## C2CD2L – C2CD2 like, Gallus gallus

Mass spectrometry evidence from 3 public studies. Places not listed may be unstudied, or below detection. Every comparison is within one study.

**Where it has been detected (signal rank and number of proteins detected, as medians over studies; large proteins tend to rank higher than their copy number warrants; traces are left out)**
- brain; rank 3500 of 6300 (1 study)
- DT40 cells; rank 3700 of 6100 (1 study)
- bursa of Fabricius (Gallus gallus with Reticuloendotheliosis virus); rank 3800 of 5600 (1 study)